## Pyridoxal phosphate homeostasis protein (PF3D7_0919700) in Plasmodium falciparum

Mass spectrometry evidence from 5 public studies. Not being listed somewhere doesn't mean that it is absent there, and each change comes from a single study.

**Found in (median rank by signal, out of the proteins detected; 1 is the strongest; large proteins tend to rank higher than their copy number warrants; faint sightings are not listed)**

* asexual blood stage (Plasmodium falciparum with Homo sapiens)	#1200 of 5900 (1 study)
* cultured cells	#1000 of 3800 (2 studies, 930 to 1100)
* stage V gametocytes	#1200 of 2300 (1 study)
* cultured cells (Plasmodium falciparum with Homo sapiens)	#1500 of 2600 (1 study)